Title: XP_017273662.1 – fructose-bisphosphate aldolase C, Kryptolebias marmoratus

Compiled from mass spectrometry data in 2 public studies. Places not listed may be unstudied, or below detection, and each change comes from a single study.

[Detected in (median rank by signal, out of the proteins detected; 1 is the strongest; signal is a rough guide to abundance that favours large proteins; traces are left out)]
  forebrain	no. 1 of 1200 (1 study)
  brain	no. 3 of 810 (1 study)
  gonad	no. 63 of 370 (1 study)
  liver	no. 330 of 800 (1 study)